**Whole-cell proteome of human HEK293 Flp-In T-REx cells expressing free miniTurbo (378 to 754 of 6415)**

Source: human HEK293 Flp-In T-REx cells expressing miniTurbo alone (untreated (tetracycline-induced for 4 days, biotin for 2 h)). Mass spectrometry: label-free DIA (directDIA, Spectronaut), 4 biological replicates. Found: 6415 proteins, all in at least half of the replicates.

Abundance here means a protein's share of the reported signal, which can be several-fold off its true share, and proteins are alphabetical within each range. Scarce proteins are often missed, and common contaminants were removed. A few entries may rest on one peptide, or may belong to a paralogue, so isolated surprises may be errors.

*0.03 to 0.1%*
Gene,Accession,Protein name
AARS1,P49588,"Alanine--tRNA ligase, cytoplasmic"
AASDHPPT,Q9NRN7,L-aminoadipate-semialdehyde dehydrogenase-phosphopantetheinyl transferase
ACAT1,P24752,"Acetyl-CoA acetyltransferase, mitochondrial"
ACAT2,Q9BWD1,"Acetyl-CoA acetyltransferase, cytosolic"
ACBD3,Q9H3P7,Golgi resident protein GCP60
ACSL3,O95573,Fatty acid CoA ligase Acsl3
ACTR2,P61160,Actin-related protein 2
ACYP1,P07311,Acylphosphatase-1
ADH5,P11766,Alcohol dehydrogenase class-3
ADSS2,P30520,Adenylosuccinate synthetase isozyme 2
AHSA1,O95433,Activator of 90 kDa heat shock protein ATPase homolog 1
AIFM1,O95831,"Apoptosis-inducing factor 1, mitochondrial"
AKR1B1,P15121,Aldo-keto reductase family 1 member B1
AKR7A2,O43488,Aflatoxin B1 aldehyde reductase member 2
ALDH2,P05091,"Aldehyde dehydrogenase, mitochondrial"
ALDH7A1,P49419,Alpha-aminoadipic semialdehyde dehydrogenase
ALYREF,Q86V81,THO complex subunit 4
ANP32E,Q9BTT0,Acidic leucine-rich nuclear phosphoprotein 32 family member E
ANXA11,P50995,Annexin A11
ANXA5,P08758,Annexin A5
ANXA6,P08133,Annexin A6
AP3S1,Q92572,AP-3 complex subunit sigma-1
APMAP,Q9HDC9,Adipocyte plasma membrane-associated protein
APOO,Q9BUR5,MICOS complex subunit MIC26
ARCN1,P48444,Coatomer subunit delta
ARF5,P84085,ADP-ribosylation factor 5
ARGLU1,Q9NWB6,Arginine and glutamate-rich protein 1
ARL2,P36404,ADP-ribosylation factor-like protein 2
ARPC3,O15145,Actin-related protein 2/3 complex subunit 3
ARPP19,P56211,cAMP-regulated phosphoprotein 19
ATP1A1,P05023,Sodium/potassium-transporting ATPase subunit alpha-1
ATP5PF,P18859,"ATP synthase peripheral stalk subunit F6, mitochondrial"
ATP6V1B2,P21281,"V-type proton ATPase subunit B, brain isoform"
BCCIP,Q9P287,BRCA2 and CDKN1A-interacting protein
BLVRA,P53004,Biliverdin reductase A
BRI3BP,Q8WY22,BRI3-binding protein
BSG,P35613,Basigin
BTF3,P20290,Transcription factor BTF3
C12orf57,Q99622,Protein C10
C1orf122,Q6ZSJ8,Uncharacterized protein C1orf122
C1QBP,Q07021,"Complement component 1 Q subcomponent-binding protein, mitochondrial"
CA2,P00918,Carbonic anhydrase 2
CACYBP,Q9HB71,Calcyclin-binding protein
CALU,O43852,Calumenin
CAND1,Q86VP6,Cullin-associated NEDD8-dissociated protein 1
CBS,P35520,Cystathionine beta-synthase
CCT3,P49368,T-complex protein 1 subunit gamma
CCT4,P50991,T-complex protein 1 subunit delta
CCT8,P50990,T-complex protein 1 subunit theta
CD63,P08962,CD63 antigen
CD81,P60033,CD81 antigen
CDC37,Q16543,Hsp90 co-chaperone Cdc37
CFL2,Q9Y281,Cofilin-2
CHMP2B,Q9UQN3,Charged multivesicular body protein 2b
CHRAC1,Q9NRG0,Chromatin accessibility complex protein 1
CIAPIN1,Q6FI81,Anamorsin
CISD2,Q8N5K1,CDGSH iron-sulfur domain-containing protein 2
CKMT1A,P12532,"Creatine kinase U-type, mitochondrial"
CLNS1A,P54105,Methylosome subunit pICln
CLTCL1,P53675,Clathrin heavy chain 2
COA3,Q9Y2R0,"Cytochrome c oxidase assembly factor 3 homolog, mitochondrial"
COPA,P53621,Coatomer subunit alpha
COTL1,Q14019,Coactosin-like protein
COX5B,P10606,"Cytochrome c oxidase subunit 5B, mitochondrial"
CPNE1,Q99829,Copine-1
CPNE3,O75131,Copine-3
CPSF6,Q16630,Cleavage and polyadenylation specificity factor subunit 6
CSDE1,O75534,Cold shock domain-containing protein E1
CSNK2B,P67870,Casein kinase II subunit beta
CSTF2,P33240,Cleavage stimulation factor subunit 2
CTBP2,P56545,C-terminal-binding protein 2
CTSD,P07339,Cathepsin D
DCLRE1B,Q9H816,5' exonuclease Apollo
DCXR,Q7Z4W1,L-xylulose reductase
DDX1,Q92499,ATP-dependent RNA helicase DDX1
DDX21,Q9NR30,Nucleolar RNA helicase 2
DDX39A,O00148,ATP-dependent RNA helicase DDX39A
DHX15,O43143,ATP-dependent RNA helicase DHX15
DHX9,Q08211,ATP-dependent RNA helicase A
DLAT,P10515,"Dihydrolipoyllysine-residue acetyltransferase component of pyruvate dehydrogenase complex, mitochondrial"
DLD,P09622,"Dihydrolipoyl dehydrogenase, mitochondrial"
DLST,P36957,"Dihydrolipoyllysine-residue succinyltransferase component of 2-oxoglutarate dehydrogenase complex, mitochondrial"
DNAJA1,P31689,DnaJ homolog subfamily A member 1
DNPH1,O43598,5-hydroxymethyl-dUMP N-hydrolase
DPYSL2,Q16555,Dihydropyrimidinase-related protein 2
DSTN,P60981,Destrin
ECI1,P42126,"Enoyl-CoA delta isomerase 1, mitochondrial"
EI24,O14681,Etoposide-induced protein 2.4 homolog
EIF1AX,P47813,"Eukaryotic translation initiation factor 1A, X-chromosomal"
EIF2S1,P05198,Eukaryotic translation initiation factor 2 subunit 1
EIF3A,Q14152,Eukaryotic translation initiation factor 3 subunit A
EIF3C,Q99613,Eukaryotic translation initiation factor 3 subunit C
EIF3L,Q9Y262,Eukaryotic translation initiation factor 3 subunit L
EIF4A3,P38919,Eukaryotic initiation factor 4A-III
EIF4G1,Q04637,Eukaryotic translation initiation factor 4 gamma 1
EPRS1,P07814,Bifunctional glutamate/proline--tRNA ligase
ETFB,P38117,Electron transfer flavoprotein subunit beta
EWSR1,Q01844,RNA-binding protein EWS
EZR,P15311,Ezrin
FAM136A,Q96C01,Protein FAM136A
FAM50A,Q14320,Protein FAM50A
FDPS,P14324,Farnesyl pyrophosphate synthase
FHL1,Q13642,Four and a half LIM domains protein 1
FIS1,Q9Y3D6,Mitochondrial fission 1 protein
FKBP10,Q96AY3,Peptidyl-prolyl cis-trans isomerase FKBP10
FLNA,P21333,Filamin-A
FSCN1,Q16658,Fascin
FUBP3,Q96I24,Far upstream element-binding protein 3
G3BP1,Q13283,Ras GTPase-activating protein-binding protein 1
GARS1,P41250,Glycine--tRNA ligase
GATD3,P0DPI2,"Glutamine amidotransferase-like class 1 domain-containing protein 3, mitochondrial"
GDI2,P50395,Rab GDP dissociation inhibitor beta
GGCT,O75223,Gamma-glutamylcyclotransferase
GNB1,P62873,Guanine nucleotide-binding protein G(I)/G(S)/G(T) subunit beta-1
GNG12,Q9UBI6,Guanine nucleotide-binding protein G(I)/G(S)/G(O) subunit gamma-12
GNG5,P63218,Guanine nucleotide-binding protein G(I)/G(S)/G(O) subunit gamma-5
GNPNAT1,Q96EK6,Glucosamine 6-phosphate N-acetyltransferase
GRB2,P62993,Growth factor receptor-bound protein 2
GSPT1,P15170,Eukaryotic peptide chain release factor GTP-binding subunit ERF3A
GSTO1,P78417,Glutathione S-transferase omega-1
H4C1,P62805,Histone H4
HADHA,P40939,"Trifunctional enzyme subunit alpha, mitochondrial"
HAT1,O14929,Histone acetyltransferase type B catalytic subunit
HEBP2,Q9Y5Z4,Heme-binding protein 2
HNRNPDL,O14979,Heterogeneous nuclear ribonucleoprotein D-like
HNRNPR,O43390,Heterogeneous nuclear ribonucleoprotein R
HNRNPU,Q00839,Heterogeneous nuclear ribonucleoprotein U
HSD17B12,Q53GQ0,Very-long-chain 3-oxoacyl-CoA reductase
HSPA1A/HSPA1B,P0DMV8,Heat shock 70 kDa protein 1A
HSPA5,P11021,Endoplasmic reticulum chaperone BiP
HSPA8,P11142,Heat shock cognate 71 kDa protein
HSPE1,P61604,"10 kDa heat shock protein, mitochondrial"
IARS1,P41252,"Isoleucine--tRNA ligase, cytoplasmic"
IDH1,O75874,Isocitrate dehydrogenase [NADP] cytoplasmic
IFT25,Q9Y547,Intraflagellar transport protein 25 homolog
IMPDH2,P12268,Inosine-5'-monophosphate dehydrogenase 2
IPO5,O00410,Importin-5
IRS4,O14654,Insulin receptor substrate 4
JAGN1,Q8N5M9,Protein jagunal homolog 1
KIAA1586,Q9HCI6,E3 SUMO-protein ligase KIAA1586
KPNA2,P52292,Importin subunit alpha-1
KSR1,Q8IVT5,Kinase suppressor of Ras 1
LAMTOR5,O43504,Ragulator complex protein LAMTOR5
LARS1,Q9P2J5,"Leucine--tRNA ligase, cytoplasmic"
LCP1,P13796,Plastin-2
LIN7C,Q9NUP9,Protein lin-7 homolog C
LMAN2,Q12907,Vesicular integral-membrane protein VIP36
LMNB1,P20700,Lamin-B1
LRPPRC,P42704,"Leucine-rich PPR motif-containing protein, mitochondrial"
LRRC40,Q9H9A6,Leucine-rich repeat-containing protein 40
LRRC47,Q8N1G4,Leucine-rich repeat-containing protein 47
LSM12,Q3MHD2,Protein LSM12
LSM8,O95777,U6 snRNA-associated Sm-like protein LSm8
MAD2L1,Q13257,Mitotic spindle assembly checkpoint protein MAD2A
MAP4,P27816,Microtubule-associated protein 4
MARCKS,P29966,Myristoylated alanine-rich C-kinase substrate
MARCKSL1,P49006,MARCKS-related protein
MARS1,P56192,"Methionine--tRNA ligase, cytoplasmic"
MATR3,P43243,Matrin-3
MCM2,P49736,DNA replication licensing factor MCM2
MCM3,P25205,DNA replication licensing factor MCM3
MCM5,P33992,DNA replication licensing factor MCM5
MCM6,Q14566,DNA replication licensing factor MCM6
MCTS1,Q9ULC4,Malignant T-cell-amplified sequence 1
MEA1,Q16626,Male-enhanced antigen 1
MIF,P14174,Macrophage migration inhibitory factor
MRPL22,Q9NWU5,Large ribosomal subunit protein uL22m
MRPL41,Q8IXM3,Large ribosomal subunit protein mL41
MRPL47,Q9HD33,Large ribosomal subunit protein uL29m
MRPS16,Q9Y3D3,Small ribosomal subunit protein bS16m
MRTO4,Q9UKD2,mRNA turnover protein 4 homolog
MT-CO2,P00403,Cytochrome c oxidase subunit 2
MTCH2,Q9Y6C9,Mitochondrial carrier homolog 2
NAXE,Q8NCW5,NAD(P)H-hydrate epimerase
NDUFA13,Q9P0J0,NADH dehydrogenase [ubiquinone] 1 alpha subcomplex subunit 13
NDUFA5,Q16718,NADH dehydrogenase [ubiquinone] 1 alpha subcomplex subunit 5
NDUFB5,O43674,"NADH dehydrogenase [ubiquinone] 1 beta subcomplex subunit 5, mitochondrial"
NDUFS7,O75251,"NADH dehydrogenase [ubiquinone] iron-sulfur protein 7, mitochondrial"
NONO,Q15233,Non-POU domain-containing octamer-binding protein
NSUN2,Q08J23,RNA cytosine C(5)-methyltransferase NSUN2
NUDT21,O43809,Cleavage and polyadenylation specificity factor subunit 5
OTUB1,Q96FW1,Ubiquitin thioesterase OTUB1
PABPC1,P11940,Polyadenylate-binding protein 1
PABPN1,Q86U42,Polyadenylate-binding protein 2
PAFAH1B3,Q15102,Platelet-activating factor acetylhydrolase IB subunit alpha1
PAIP2,Q9BPZ3,Polyadenylate-binding protein-interacting protein 2
PARP1,P09874,Poly [ADP-ribose] polymerase 1
PDCD10,Q9BUL8,Programmed cell death protein 10
PDCD5,O14737,Programmed cell death protein 5
PDCD6,O75340,Programmed cell death protein 6
PDIA6,Q15084,Protein disulfide-isomerase A6
PEPD,P12955,Xaa-Pro dipeptidase
PFDN1,O60925,Prefoldin subunit 1
PFKL,P17858,"ATP-dependent 6-phosphofructokinase, liver type"
PFKP,Q01813,"ATP-dependent 6-phosphofructokinase, platelet type"
PHF5A,Q7RTV0,PHD finger-like domain-containing protein 5A
PMPCB,O75439,Mitochondrial-processing peptidase subunit beta
POLR2H,P52434,"DNA-directed RNA polymerases I, II, and III subunit RPABC3"
PPAT,Q06203,Amidophosphoribosyltransferase
PPIC,P45877,Peptidyl-prolyl cis-trans isomerase C
PPP1R14B,Q96C90,Protein phosphatase 1 regulatory subunit 14B
PPP1R35,Q8TAP8,Protein phosphatase 1 regulatory subunit 35
PQBP1,O60828,Polyglutamine-binding protein 1
PRKCSH,P14314,Glucosidase 2 subunit beta
PRMT1,Q99873,Protein arginine N-methyltransferase 1
PSMA7,O14818,Proteasome subunit alpha type-7
PSMC1,P62191,26S proteasome regulatory subunit 4
PSMC3,P17980,26S proteasome regulatory subunit 6A
PSMD14,O00487,26S proteasome non-ATPase regulatory subunit 14
PSMD4,P55036,26S proteasome non-ATPase regulatory subunit 4
PSMD6,Q15008,26S proteasome non-ATPase regulatory subunit 6
PSMD8,P48556,26S proteasome non-ATPase regulatory subunit 8
PTMS,P20962,Parathymosin
PTPRS,Q13332,Receptor-type tyrosine-protein phosphatase S
PTRH2,Q9Y3E5,"Peptidyl-tRNA hydrolase 2, mitochondrial"
PUF60,Q9UHX1,Poly(U)-binding-splicing factor PUF60
RAB13,P51153,Ras-related protein Rab-13
RAB2A,P61019,Ras-related protein Rab-2A
RAD23B,P54727,UV excision repair protein RAD23 homolog B
RAP1B,P61224,Ras-related protein Rap-1b
RARS1,P54136,"Arginine--tRNA ligase, cytoplasmic"
RBM3,P98179,RNA-binding protein 3
RBM42,Q9BTD8,RNA-binding protein 42
RBM8A,Q9Y5S9,RNA-binding protein 8A
RBX1,P62877,E3 ubiquitin-protein ligase RBX1
RCN1,Q15293,Reticulocalbin-1
RCN2,Q14257,Reticulocalbin-2
RNASEH2C,Q8TDP1,Ribonuclease H2 subunit C
ROMO1,P60602,Reactive oxygen species modulator 1
RPA3,P35244,Replication protein A 14 kDa subunit
RPL10,P27635,Large ribosomal subunit protein uL16
RPL10A,P62906,Large ribosomal subunit protein uL1
RPL11,P62913,Large ribosomal subunit protein uL5
RPL13A,P40429,Large ribosomal subunit protein uL13
RPL21,P46778,Large ribosomal subunit protein eL21
RPL23A,P62750,Large ribosomal subunit protein uL23
RPL8,P62917,Large ribosomal subunit protein uL2
RPLP2,P05387,Large ribosomal subunit protein P2
RPS15A,P62244,Small ribosomal subunit protein uS8
RPS20,P60866,Small ribosomal subunit protein uS10
RPS21,P63220,Small ribosomal subunit protein eS21
RPS3A,P61247,Small ribosomal subunit protein eS1
RRP1B,Q14684,Ribosomal RNA processing protein 1 homolog B
RTL8C,A6ZKI3,Retrotransposon Gag-like protein 8C
RTRAF,Q9Y224,"RNA transcription, translation and transport factor protein"
S100A11,P31949,Protein S100-A11
SAR1A,Q9NR31,Small COPII coat GTPase SAR1A
SCAMP3,O14828,Secretory carrier-associated membrane protein 3
SDHB,P21912,"Succinate dehydrogenase [ubiquinone] iron-sulfur subunit, mitochondrial"
SEC11A,P67812,Signal peptidase complex catalytic subunit SEC11A
SEC24C,P53992,Protein transport protein Sec24C
SELENOI,Q9C0D9,Ethanolaminephosphotransferase 1
SEPTIN2,Q15019,Septin-2
SERPINH1,P50454,Serpin H1
SF3A1,Q15459,Splicing factor 3A subunit 1
SF3B3,Q15393,Splicing factor 3B subunit 3
SFPQ,P23246,"Splicing factor, proline- and glutamine-rich"
SFXN1,Q9H9B4,Sideroflexin-1
SH3BGRL3,Q9H299,SH3 domain-binding glutamic acid-rich-like protein 3
SLC25A13,Q9UJS0,"Electrogenic aspartate/glutamate antiporter SLC25A13, mitochondrial"
SLC25A5,P05141,ADP/ATP translocase 2
SLC7A1,P30825,High affinity cationic amino acid transporter 1
SNRPE,P62304,Small nuclear ribonucleoprotein E
SNU13,P55769,NHP2-like protein 1
SRSF6,Q13247,Serine/arginine-rich splicing factor 6
SRSF9,Q13242,Serine/arginine-rich splicing factor 9
STIP1,P31948,Stress-induced-phosphoprotein 1
SUPT4H1,P63272,Transcription elongation factor SPT4
SYNE1,Q8NF91,Nesprin-1
SYNGR2,O43760,Synaptogyrin-2
TFAM,Q00059,"Transcription factor A, mitochondrial"
TFG,Q92734,Protein TFG
TIMM23,O14925,Mitochondrial import inner membrane translocase subunit Tim23
TKT,P29401,Transketolase
TMPO,P42167,"Lamina-associated polypeptide 2, isoforms beta/gamma"
TMX1,Q9H3N1,Thioredoxin-related transmembrane protein 1
TOMM22,Q9NS69,Mitochondrial import receptor subunit TOM22 homolog
TRAPPC3,O43617,Trafficking protein particle complex subunit 3
TTLL12,Q14166,Tubulin--tyrosine ligase-like protein 12
TUBA1C,Q9BQE3,Tubulin alpha-1C chain
TUBB4A,P04350,Tubulin beta-4A chain
TUBB4B,P68371,Tubulin beta-4B chain
TUBB6,Q9BUF5,Tubulin beta-6 chain
TXNDC12,O95881,Thioredoxin domain-containing protein 12
TXNDC5,Q8NBS9,Thioredoxin domain-containing protein 5
TYMS,P04818,Thymidylate synthase
UBE2D1,P51668,Ubiquitin-conjugating enzyme E2 D1
UBE2K,P61086,Ubiquitin-conjugating enzyme E2 K
UBE2V1,Q13404,Ubiquitin-conjugating enzyme E2 variant 1
UBE2V2,Q15819,Ubiquitin-conjugating enzyme E2 variant 2
UBL5,Q9BZL1,Ubiquitin-like protein 5
UBQLN1,Q9UMX0,Ubiquilin-1
UFM1,P61960,Ubiquitin-fold modifier 1
UQCRC1,P31930,"Cytochrome b-c1 complex subunit 1, mitochondrial"
UQCRC2,P22695,"Cytochrome b-c1 complex subunit 2, mitochondrial"
URM1,Q9BTM9,Ubiquitin-related modifier 1
USP5,P45974,Ubiquitin carboxyl-terminal hydrolase 5
VARS1,P26640,Valine--tRNA ligase
VCL,P18206,Vinculin
VCP,P55072,Transitional endoplasmic reticulum ATPase
VDAC3,Q9Y277,Non-selective voltage-gated ion channel VDAC3
VIM,P08670,Vimentin
VKORC1,Q9BQB6,Vitamin K epoxide reductase complex subunit 1
WARS1,P23381,"Tryptophan--tRNA ligase, cytoplasmic"
WDR77,Q9BQA1,Methylosome protein WDR77
YKT6,O15498,Synaptobrevin homolog YKT6
YWHAG,P61981,14-3-3 protein gamma
YWHAH,Q04917,14-3-3 protein eta

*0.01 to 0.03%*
Gene,Protein id,Protein
ACOT7,O00154,Cytosolic acyl coenzyme A thioester hydrolase
ACTR3,P61158,Actin-related protein 3
ALDH18A1,P54886,Delta-1-pyrroline-5-carboxylate synthase
ARL6IP4,Q66PJ3,ADP-ribosylation factor-like protein 6-interacting protein 4
ATP6AP1,Q15904,V-type proton ATPase subunit S1
CAD,P27708,Multifunctional protein CAD
CCAR2,Q8N163,Cell cycle and apoptosis regulator protein 2
CFL1,P23528,Cofilin-1
CKAP4,Q07065,Cytoskeleton-associated protein 4
CLIC4,Q9Y696,Chloride intracellular channel protein 4
COASY,Q13057,Bifunctional coenzyme A synthase
CRKL,P46109,Crk-like protein
DCTN2,Q13561,Dynactin subunit 2
DPM1,O60762,Dolichol-phosphate mannosyltransferase subunit 1
DTYMK,P23919,Thymidylate kinase
DYNC1H1,Q14204,Cytoplasmic dynein 1 heavy chain 1
ELAVL1,Q15717,ELAV-like protein 1
FKBP4,Q02790,Peptidyl-prolyl cis-trans isomerase FKBP4
GMFG,O60234,Glia maturation factor gamma
GNAS,P63092,Guanine nucleotide-binding protein G(s) subunit alpha isoforms short
GNB2,P62879,Guanine nucleotide-binding protein G(I)/G(S)/G(T) subunit beta-2
GSR,P00390,"Glutathione reductase, mitochondrial"
GTF2I,P78347,General transcription factor II-I
HADHB,P55084,"Trifunctional enzyme subunit beta, mitochondrial"
HK1,P19367,Hexokinase-1
HNRNPH1,P31943,Heterogeneous nuclear ribonucleoprotein H
HSD17B4,P51659,Peroxisomal multifunctional enzyme type 2
IPO4,Q8TEX9,Importin-4
ITPA,Q9BY32,Inosine triphosphate pyrophosphatase
JPT1,Q9UK76,Jupiter microtubule associated homolog 1
LAP3,P28838,Cytosol aminopeptidase
LYPLA1,O75608,Acyl-protein thioesterase 1
MIEN1,Q9BRT3,Migration and invasion enhancer 1
MPI,P34949,Mannose-6-phosphate isomerase
MRPL24,Q96A35,Large ribosomal subunit protein uL24m
MRPL54,Q6P161,Large ribosomal subunit protein mL54
MYDGF,Q969H8,Myeloid-derived growth factor
NAP1L4,Q99733,Nucleosome assembly protein 1-like 4
NDUFAF2,Q8N183,NADH dehydrogenase [ubiquinone] 1 alpha subcomplex assembly factor 2
NDUFAF3,Q9BU61,NADH dehydrogenase [ubiquinone] 1 alpha subcomplex assembly factor 3
NDUFB10,O96000,NADH dehydrogenase [ubiquinone] 1 beta subcomplex subunit 10
NDUFB3,O43676,NADH dehydrogenase [ubiquinone] 1 beta subcomplex subunit 3
NIPSNAP1,Q9BPW8,Protein NipSnap homolog 1
NSDHL,Q15738,"Sterol-4-alpha-carboxylate 3-dehydrogenase, decarboxylating"
NTPCR,Q9BSD7,Cancer-related nucleoside-triphosphatase
PDCD6IP,Q8WUM4,Programmed cell death 6-interacting protein
PDHA1,P08559,"Pyruvate dehydrogenase E1 component subunit alpha, somatic form, mitochondrial"
PLS3,P13797,Plastin-3
PMPCA,Q10713,Mitochondrial-processing peptidase subunit alpha
PPIB,P23284,Peptidyl-prolyl cis-trans isomerase B
PSMD12,O00232,26S proteasome non-ATPase regulatory subunit 12
PSMD3,O43242,26S proteasome non-ATPase regulatory subunit 3
PSME3,P61289,Proteasome activator complex subunit 3
RAB18,Q9NP72,Ras-related protein Rab-18
RANGAP1,P46060,Ran GTPase-activating protein 1
RFC4,P35249,Replication factor C subunit 4
RPL17,P18621,Large ribosomal subunit protein uL22
RUVBL1,Q9Y265,RuvB-like 1
RUVBL2,Q9Y230,RuvB-like 2
S100A10,P60903,Protein S100-A10
SEC61B,P60468,Protein transport protein Sec61 subunit beta
SH3GL1,Q99961,Endophilin-A2
SNRPA,P09012,U1 small nuclear ribonucleoprotein A
SPCS3,P61009,Signal peptidase complex subunit 3
STOML2,Q9UJZ1,"Stomatin-like protein 2, mitochondrial"
SUB1,P53999,Activated RNA polymerase II transcriptional coactivator p15
TMED5,Q9Y3A6,Transmembrane emp24 domain-containing protein 5
UBE2D2,P62837,Ubiquitin-conjugating enzyme E2 D2
VBP1,P61758,Prefoldin subunit 3